## Compounds identified by spectral library matching in pooled tissues of Ginkgo biloba

Extracts from several tissues of the ginkgo tree, Ginkgo biloba, were profiled by liquid chromatography with tandem mass spectrometry, and redundant spectra were removed. Compounds were named by matching their fragment spectra against reference libraries, so the list holds only what the libraries cover and is not a full inventory of the plant's metabolites. Ginkgo is known for specialised products such as biflavones, flavonol glycosides and terpene lactones.

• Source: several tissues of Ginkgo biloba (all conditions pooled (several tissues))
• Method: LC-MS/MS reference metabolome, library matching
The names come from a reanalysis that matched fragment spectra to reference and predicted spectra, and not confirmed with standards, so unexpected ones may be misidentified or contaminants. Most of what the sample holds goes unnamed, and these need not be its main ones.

3,4,5-Trimethoxyphenol; 5'-Methylthioadenosine; Adenine; Choline; Cytosine; Epigallocatechin; Glutamine; Glycerophosphocholine; Hemiphloin; Hypaphorine; Indole-3-acetyl-aspartic acid.
Isoginkgetin; Loliolide; Met-Phe; Methionine; N-Methyltyramine; N6-Threonylcarbamoyladenosine; Nicotinamide; Pantothenic acid; Phosphocholine; Riboflavin; S-Adenosylhomocysteine.
S-Adenosylmethionine; Secoisolariciresinol; Spermidine; Syringetin; Tryptophan.

The matches mix core metabolism, including amino acids, nucleobases, choline derivatives and the S-adenosylmethionine-related compounds S-adenosylmethionine, S-adenosylhomocysteine and 5'-methylthioadenosine, with specialised plant products such as the ginkgo biflavone isoginkgetin, the flavonol syringetin, epigallocatechin and the carotenoid-derived lactone loliolide. Which tissues were pooled is not specified.